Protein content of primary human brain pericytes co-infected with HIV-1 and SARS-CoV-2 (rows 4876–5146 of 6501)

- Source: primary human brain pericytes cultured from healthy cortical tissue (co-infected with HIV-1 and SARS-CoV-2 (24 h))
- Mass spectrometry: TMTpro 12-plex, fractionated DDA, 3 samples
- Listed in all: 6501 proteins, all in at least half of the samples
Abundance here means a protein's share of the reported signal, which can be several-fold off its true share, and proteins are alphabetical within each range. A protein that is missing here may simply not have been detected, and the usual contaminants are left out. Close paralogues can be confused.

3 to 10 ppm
- ABCA1 – Phospholipid-transporting ATPase ABCA1 [O95477]
- ABCB10 – ATP-binding cassette sub-family B member 10, mitochondrial [Q9NRK6]
- ABCC2 – ATP-binding cassette sub-family C member 2 [Q92887]
- ABRAXAS1 – BRCA1-A complex subunit Abraxas 1 [Q6UWZ7]
- ACADS – Short-chain specific acyl-CoA dehydrogenase, mitochondrial [P16219]
- ACSS3 – Acyl-CoA synthetase short-chain family member 3, mitochondrial [Q9H6R3]
- AFAP1 – Actin filament-associated protein 1 [Q8N556]
- AFF4 – AF4/FMR2 family member 4 [Q9UHB7]
- AGA – N(4)-(beta-N-acetylglucosaminyl)-L-asparaginase [P20933]
- ALDH3B1 – Aldehyde dehydrogenase family 3 member B1 [P43353]
- AMOTL2 – Angiomotin-like protein 2 [Q9Y2J4]
- ANKIB1 – Ankyrin repeat and IBR domain-containing protein 1 [Q9P2G1]
- AP4M1 – AP-4 complex subunit mu-1 [O00189]
- APOBEC3B – DNA dC->dU-editing enzyme APOBEC-3B [Q9UH17]
- ARMC9 – LisH domain-containing protein ARMC9 [Q7Z3E5]
- ATP5PF – ATP synthase peripheral stalk subunit F6, mitochondrial [P18859]
- AZI2 – 5-azacytidine-induced protein 2 [Q9H6S1]
- BABAM2 – BRISC and BRCA1-A complex member 2 [Q9NXR7]
- BGN – Biglycan [P21810]
- BRAP – BRCA1-associated protein [Q7Z569]
- BRMS1L – Breast cancer metastasis-suppressor 1-like protein [Q5PSV4]
- BTN3A1 – Butyrophilin subfamily 3 member A1 [O00481]
- BTN3A2 – Butyrophilin subfamily 3 member A2 [P78410]
- BUD13 – BUD13 homolog [Q9BRD0]
- C15orf40 – UPF0235 protein C15orf40 [Q8WUR7]
- C1orf174 – UPF0688 protein C1orf174 [Q8IYL3]
- C1RL – Complement C1r subcomponent-like protein [Q9NZP8]
- C6orf120 – UPF0669 protein C6orf120 [Q7Z4R8]
- CA5B – Carbonic anhydrase 5B, mitochondrial [Q9Y2D0]
- CAMK2G – Calcium/calmodulin-dependent protein kinase type II subunit gamma [Q13555]
- CAMKK2 – Calcium/calmodulin-dependent protein kinase kinase 2 [Q96RR4]
- CAMSAP1 – Calmodulin-regulated spectrin-associated protein 1 [Q5T5Y3]
- CAMSAP2 – Calmodulin-regulated spectrin-associated protein 2 [Q08AD1]
- CDK7 – Cyclin-dependent kinase 7 [P50613]
- CDKAL1 – Threonylcarbamoyladenosine tRNA methylthiotransferase [Q5VV42]
- CERS6 – Ceramide synthase 6 [Q6ZMG9]
- CFD – Complement factor D [P00746]
- CHM – Rab proteins geranylgeranyltransferase component A 1 [P24386]
- CHRAC1 – Chromatin accessibility complex protein 1 [Q9NRG0]
- CHST3 – Carbohydrate sulfotransferase 3 [Q7LGC8]
- CNOT7 – CCR4-NOT transcription complex subunit 7 [Q9UIV1]
- COA6 – Cytochrome c oxidase assembly factor 6 homolog [Q5JTJ3]
- COL4A6 – Collagen alpha-6(IV) chain [Q14031]
- COMMD4 – COMM domain-containing protein 4 [Q9H0A8]
- COQ3 – Ubiquinone biosynthesis O-methyltransferase, mitochondrial [Q9NZJ6]
- COX16 – Cytochrome c oxidase assembly protein COX16 homolog, mitochondrial [Q9P0S2]
- CRISPLD2 – Cysteine-rich secretory protein LCCL domain-containing 2 [Q9H0B8]
- CSAD – Cysteine sulfinic acid decarboxylase [Q9Y600]
- CTIF – CBP80/20-dependent translation initiation factor [O43310]
- CTSS – Cathepsin S [P25774]
- CTU2 – Cytoplasmic tRNA 2-thiolation protein 2 [Q2VPK5]
- CUSTOS – Protein CUSTOS [Q96C57]
- DDHD2 – Triacylglycerol hydrolase DDHD2 [O94830]
- DGCR8 – Microprocessor complex subunit DGCR8 [Q8WYQ5]
- DHX57 – Putative ATP-dependent RNA helicase DHX57 [Q6P158]
- DNASE1L1 – Deoxyribonuclease-1-like 1 [P49184]
- DOHH – Deoxyhypusine hydroxylase [Q9BU89]
- DOK1 – Docking protein 1 [Q99704]
- DPYD – Dihydropyrimidine dehydrogenase [NADP(+)] [Q12882]
- DRAM2 – DNA damage-regulated autophagy modulator protein 2 [Q6UX65]
- EBP – 3-beta-hydroxysteroid-Delta(8),Delta(7)-isomerase [Q15125]
- ECM1 – Extracellular matrix protein 1 [Q16610]
- ELL – RNA polymerase II elongation factor ELL [P55199]
- EP400 – E1A-binding protein p400 [Q96L91]
- EPHB4 – Ephrin type-B receptor 4 [P54760]
- ERAL1 – GTPase Era, mitochondrial [O75616]
- ERCC3 – General transcription and DNA repair factor IIH helicase/translocase subunit XPB [P19447]
- ERCC4 – DNA repair endonuclease XPF [Q92889]
- ERI1 – 3'-5' exoribonuclease 1 [Q8IV48]
- F3 – Tissue factor [P13726]
- FARP2 – FERM, ARHGEF and pleckstrin domain-containing protein 2 [O94887]
- FBLN1 – Fibulin-1 [P23142]
- FCGRT – IgG receptor FcRn large subunit p51 [P55899]
- FER – Tyrosine-protein kinase Fer [P16591]
- FHIP1B – FHF complex subunit HOOK-interacting protein 1B [Q8N612]
- FITM2 – Acyl-coenzyme A diphosphatase FITM2 [Q8N6M3]
- FMC1 – Protein FMC1 homolog [Q96HJ9]
- FPGT – Fucose-1-phosphate guanylyltransferase [O14772]
- FSIP2 – Fibrous sheath-interacting protein 2 [Q5CZC0]
- FTSJ1 – tRNA (cytidine(32)/guanosine(34)-2'-O)-methyltransferase [Q9UET6]
- GABPB1 – GA-binding protein subunit beta-1 [Q06547]
- GALNT10 – Polypeptide N-acetylgalactosaminyltransferase 10 [Q86SR1]
- GALNT6 – Polypeptide N-acetylgalactosaminyltransferase 6 [Q8NCL4]
- GET1 – Guided entry of tail-anchored proteins factor 1 [O00258]
- GK3 – Glycerol kinase 3 [Q14409]
- GLE1 – mRNA export factor GLE1 [Q53GS7]
- GMEB2 – Glucocorticoid modulatory element-binding protein 2 [Q9UKD1]
- GNB4 – Guanine nucleotide-binding protein subunit beta-4 [Q9HAV0]
- GNL3L – Guanine nucleotide-binding protein-like 3-like protein [Q9NVN8]
- GORAB – RAB6-interacting golgin [Q5T7V8]
- GPATCH11 – G patch domain-containing protein 11 [Q8N954]
- GPRIN1 – G protein-regulated inducer of neurite outgrowth 1 [Q7Z2K8]
- GSK3A – Glycogen synthase kinase-3 alpha [P49840]
- GULP1 – PTB domain-containing engulfment adapter protein 1 [Q9UBP9]
- HAUS6 – HAUS augmin-like complex subunit 6 [Q7Z4H7]
- HCN3 – Potassium/sodium hyperpolarization-activated cyclic nucleotide-gated channel 3 [Q9P1Z3]
- HEMK2 – Methyltransferase HEMK2 [Q9Y5N5]
- HERC2 – E3 ubiquitin-protein ligase HERC2 [O95714]
- HFE – Hereditary hemochromatosis protein [Q30201]
- HINT3 – Adenosine 5'-monophosphoramidase HINT3 [Q9NQE9]
- HIP1R – Huntingtin-interacting protein 1-related protein [O75146]
- HMGCS1 – Hydroxymethylglutaryl-CoA synthase, cytoplasmic [Q01581]
- HSD17B7 – 3-keto-steroid reductase/17-beta-hydroxysteroid dehydrogenase 7 [P56937]
- HSDL1 – Inactive hydroxysteroid dehydrogenase-like protein 1 [Q3SXM5]
- IGFBP2 – Insulin-like growth factor-binding protein 2 [P18065]
- IGFBP3 – Insulin-like growth factor-binding protein 3 [P17936]
- IGSF8 – Immunoglobulin superfamily member 8 [Q969P0]
- ING4 – Inhibitor of growth protein 4 [Q9UNL4]
- INTS15 – Integrator complex subunit 15 [Q96N11]
- IP6K1 – Inositol hexakisphosphate kinase 1 [Q92551]
- IQSEC1 – IQ motif and SEC7 domain-containing protein 1 [Q6DN90]
- ISG20L2 – Interferon-stimulated 20 kDa exonuclease-like 2 [Q9H9L3]
- ITPKC – Inositol-trisphosphate 3-kinase C [Q96DU7]
- JPH2 – Junctophilin-2 [Q9BR39]
- KATNAL1 – Katanin p60 ATPase-containing subunit A-like 1 [Q9BW62]
- KCTD5 – BTB/POZ domain-containing protein KCTD5 [Q9NXV2]
- KIF1B – Kinesin-like protein KIF1B [O60333]
- KIF23 – Kinesin-like protein KIF23 [Q02241]
- KIF3A – Kinesin-like protein KIF3A [Q9Y496]
- LETMD1 – LETM1 domain-containing protein 1 [Q6P1Q0]
- LMBR1 – Limb region 1 protein homolog [Q8WVP7]
- LONP2 – Lon protease homolog 2, peroxisomal [Q86WA8]
- LPIN3 – Phosphatidate phosphatase LPIN3 [Q9BQK8]
- LRRC14 – Leucine-rich repeat-containing protein 14 [Q15048]
- MALSU1 – Mitochondrial assembly of ribosomal large subunit protein 1 [Q96EH3]
- MAN2C1 – Alpha-mannosidase 2C1 [Q9NTJ4]
- MAP4K5 – Mitogen-activated protein kinase kinase kinase kinase 5 [Q9Y4K4]
- MAPK9 – Mitogen-activated protein kinase 9 [P45984]
- MARF1 – Meiosis regulator and mRNA stability factor 1 [Q9Y4F3]
- MBD1 – Methyl-CpG-binding domain protein 1 [Q9UIS9]
- MDN1 – Midasin [Q9NU22]
- MED17 – Mediator of RNA polymerase II transcription subunit 17 [Q9NVC6]
- MED25 – Mediator of RNA polymerase II transcription subunit 25 [Q71SY5]
- MED4 – Mediator of RNA polymerase II transcription subunit 4 [Q9NPJ6]
- MED8 – Mediator of RNA polymerase II transcription subunit 8 [Q96G25]
- MIF4GD – MIF4G domain-containing protein [A9UHW6]
- MINDY1 – Ubiquitin carboxyl-terminal hydrolase MINDY-1 [Q8N5J2]
- MLF2 – Myeloid leukemia factor 2 [Q15773]
- MLKL – Mixed lineage kinase domain-like protein [Q8NB16]
- MOB3A – MOB kinase activator 3A [Q96BX8]
- MOCS2 – Molybdopterin synthase catalytic subunit [O96007]
- MRPS21 – Small ribosomal subunit protein bS21m [P82921]
- MSL1 – Male-specific lethal 1 homolog [Q68DK7]
- MT-ND4 – NADH-ubiquinone oxidoreductase chain 4 [P03905]
- MT1F – Metallothionein-1F [P04733]
- MTERF4 – Transcription termination factor 4, mitochondrial [Q7Z6M4]
- MTNAP1 – Mitochondrial nucleoid-associated protein 1 [Q9BSJ5]
- MYO5B – Unconventional myosin-Vb [Q9ULV0]
- NEDD1 – Protein NEDD1 [Q8NHV4]
- NFIB – Nuclear factor 1 B-type [O00712]
- NFIL3 – Nuclear factor interleukin-3-regulated protein [Q16649]
- NFKBIA – NF-kappa-B inhibitor alpha [P25963]
- NFXL1 – NF-X1-type zinc finger protein NFXL1 [Q6ZNB6]
- NGRN – Neugrin [Q9NPE2]
- NR2C2AP – Nuclear receptor 2C2-associated protein [Q86WQ0]
- NR3C1 – Glucocorticoid receptor [P04150]
- NSMCE1 – Non-structural maintenance of chromosomes element 1 homolog [Q8WV22]
- NT5C3B – 7-methylguanosine phosphate-specific 5'-nucleotidase [Q969T7]
- NUP42 – Nucleoporin NUP42 [O15504]
- ODF2 – Outer dense fiber protein 2 [Q5BJF6]
- OGFOD1 – Prolyl 3-hydroxylase OGFOD1 [Q8N543]
- OSBPL2 – Oxysterol-binding protein-related protein 2 [Q9H1P3]
- OSGEP – tRNA N6-adenosine threonylcarbamoyltransferase [Q9NPF4]
- PANX1 – Pannexin-1 [Q96RD7]
- PARL – Presenilin-associated rhomboid-like protein, mitochondrial [Q9H300]
- PEX1 – Peroxisomal ATPase PEX1 [O43933]
- PFKFB3 – 6-phosphofructo-2-kinase/fructose-2,6-bisphosphatase 3 [Q16875]
- PI4K2B – Phosphatidylinositol 4-kinase type 2-beta [Q8TCG2]
- PIEZO1 – Piezo-type mechanosensitive ion channel component 1 [Q92508]
- PIP4P2 – Type 2 phosphatidylinositol 4,5-bisphosphate 4-phosphatase [Q8N4L2]
- PIP5K1A – Phosphatidylinositol 4-phosphate 5-kinase type-1 alpha [Q99755]
- PISD – Phosphatidylserine decarboxylase proenzyme, mitochondrial [Q9UG56]
- PLEKHF2 – Pleckstrin homology domain-containing family F member 2 [Q9H8W4]
- PMF1 – Polyamine-modulated factor 1 [Q6P1K2]
- POLB – DNA polymerase beta [P06746]
- POLD2 – DNA polymerase delta subunit 2 [P49005]
- POLG2 – DNA polymerase subunit gamma-2 [Q9UHN1]
- POLR1G – DNA-directed RNA polymerase I subunit RPA34 [O15446]
- POLR2I – DNA-directed RNA polymerase II subunit RPB9 [P36954]
- POLR3F – DNA-directed RNA polymerase III subunit RPC6 [Q9H1D9]
- PPP1R3A – Protein phosphatase 1 regulatory subunit 3A [Q16821]
- PPP2R5C – Serine/threonine-protein phosphatase 2A 56 kDa regulatory subunit gamma isoform [Q13362]
- PRC1 – Protein regulator of cytokinesis 1 [O43663]
- PRIM1 – DNA primase small subunit [P49642]
- PRKACB – cAMP-dependent protein kinase catalytic subunit beta [P22694]
- PRKD2 – Serine/threonine-protein kinase D2 [Q9BZL6]
- PRMT9 – Protein arginine N-methyltransferase 9 [Q6P2P2]
- PSMG3 – Proteasome assembly chaperone 3 [Q9BT73]
- PTPN14 – Tyrosine-protein phosphatase non-receptor type 14 [Q15678]
- RAB2B – Ras-related protein Rab-2B [Q8WUD1]
- RAB33B – Ras-related protein Rab-33B [Q9H082]
- RANBP9 – Ran-binding protein 9 [Q96S59]
- RAP2C – Ras-related protein Rap-2c [Q9Y3L5]
- RAPGEF6 – Rap guanine nucleotide exchange factor 6 [Q8TEU7]
- RBL2 – Retinoblastoma-like protein 2 [Q08999]
- RBM15B – Putative RNA-binding protein 15B [Q8NDT2]
- RCOR3 – REST corepressor 3 [Q9P2K3]
- REEP6 – Receptor expression-enhancing protein 6 [Q96HR9]
- RILPL1 – RILP-like protein 1 [Q5EBL4]
- RILPL2 – RILP-like protein 2 [Q969X0]
- RIOX1 – Ribosomal oxygenase 1 [Q9H6W3]
- RLIG1 – RNA ligase 1 [Q8N999]
- RMC1 – Regulator of MON1-CCZ1 complex [Q96DM3]
- RMND5A – E3 ubiquitin-protein transferase RMND5A [Q9H871]
- RNASET2 – Ribonuclease T2 [O00584]
- RNF220 – E3 ubiquitin-protein ligase RNF220 [Q5VTB9]
- RPP38 – Ribonuclease P protein subunit p38 [P78345]
- RPS19BP1 – Active regulator of SIRT1 [Q86WX3]
- RUFY2 – RUN and FYVE domain-containing protein 2 [Q8WXA3]
- SAA1 – Serum amyloid A-1 protein [P0DJI8]
- SAA2 – Serum amyloid A-2 protein [P0DJI9]
- SEC11C – Signal peptidase complex catalytic subunit SEC11C [Q9BY50]
- SELENOS – Selenoprotein S [Q9BQE4]
- SFXN4 – Sideroflexin-4 [Q6P4A7]
- SHKBP1 – SH3KBP1-binding protein 1 [Q8TBC3]
- SIK3 – Serine/threonine-protein kinase SIK3 [Q9Y2K2]
- SIRT1 – NAD-dependent protein deacetylase sirtuin-1 [Q96EB6]
- SKA1 – SKA complex subunit 1 [Q96BD8]
- SLC2A3 – Solute carrier family 2, facilitated glucose transporter member 3 [P11169]
- SLC41A3 – Solute carrier family 41 member 3 [Q96GZ6]
- SNRNP27 – U4/U6.U5 small nuclear ribonucleoprotein 27 kDa protein [Q8WVK2]
- SP1 – Transcription factor Sp1 [P08047]
- SPDL1 – Protein Spindly [Q96EA4]
- SQLE – Squalene monooxygenase [Q14534]
- SRC – Proto-oncogene tyrosine-protein kinase Src [P12931]
- SSH3 – Protein phosphatase Slingshot homolog 3 [Q8TE77]
- ST3GAL4 – CMP-N-acetylneuraminate-beta-galactosamide-alpha-2,3-sialyltransferase 4 [Q11206]
- STAMBPL1 – AMSH-like protease [Q96FJ0]
- STAT5B – Signal transducer and activator of transcription 5B [P51692]
- STK38L – Serine/threonine-protein kinase 38-like [Q9Y2H1]
- STON1 – Stonin-1 [Q9Y6Q2]
- SURF1 – Surfeit locus protein 1 [Q15526]
- SUSD5 – Sushi domain-containing protein 5 [O60279]
- TACC2 – Transforming acidic coiled-coil-containing protein 2 [O95359]
- TBC1D22A – TBC1 domain family member 22A [Q8WUA7]
- TDRD3 – Tudor domain-containing protein 3 [Q9H7E2]
- TDRD7 – Tudor domain-containing protein 7 [Q8NHU6]
- TFB1M – Dimethyladenosine transferase 1, mitochondrial [Q8WVM0]
- TMEM131 – Transmembrane protein 131 [Q92545]
- TMEM160 – Transmembrane protein 160 [Q9NX00]
- TMEM161A – Transmembrane protein 161A [Q9NX61]
- TMEM41A – Transmembrane protein 41A [Q96HV5]
- TMEM9B – Transmembrane protein 9B [Q9NQ34]
- TMLHE – Trimethyllysine dioxygenase, mitochondrial [Q9NVH6]
- TOM1L1 – TOM1-like protein 1 [O75674]
- TOMM40L – Mitochondrial import receptor subunit TOM40B [Q969M1]
- TOR1B – Torsin-1B [O14657]
- TPCN1 – Two pore channel protein 1 [Q9ULQ1]
- TRIM3 – Tripartite motif-containing protein 3 [O75382]
- TRIM5 – Tripartite motif-containing protein 5 [Q9C035]
- TRPM4 – Transient receptor potential cation channel subfamily M member 4 [Q8TD43]
- TRPT1 – tRNA 2'-phosphotransferase 1 [Q86TN4]
- TSPAN9 – Tetraspanin-9 [O75954]
- TTC28 – Tetratricopeptide repeat protein 28 [Q96AY4]
- TXNDC11 – Thioredoxin domain-containing protein 11 [Q6PKC3]
- TXNL4A – Thioredoxin-like protein 4A [P83876]
- TYMS – Thymidylate synthase [P04818]
- UAP1L1 – UDP-N-acetylhexosamine pyrophosphorylase-like protein 1 [Q3KQV9]
- UBE2J1 – Ubiquitin-conjugating enzyme E2 J1 [Q9Y385]
- UEVLD – Ubiquitin-conjugating enzyme E2 variant 3 [Q8IX04]
- USF1 – Upstream stimulatory factor 1 [P22415]
- USP34 – Ubiquitin carboxyl-terminal hydrolase 34 [Q70CQ2]
- VAMP8 – Vesicle-associated membrane protein 8 [Q9BV40]
- VPS13D – Intermembrane lipid transfer protein VPS13D [Q5THJ4]
- WAC – WW domain-containing adapter protein with coiled-coil [Q9BTA9]
- WASF3 – Actin-binding protein WASF3 [Q9UPY6]
- YIF1A – Protein YIF1A [O95070]
- ZDHHC13 – Palmitoyltransferase ZDHHC13 [Q8IUH4]
- ZFYVE1 – Zinc finger FYVE domain-containing protein 1 [Q9HBF4]
- ZFYVE16 – Zinc finger FYVE domain-containing protein 16 [Q7Z3T8]
- ZZZ3 – ZZ-type zinc finger-containing protein 3 [Q8IYH5]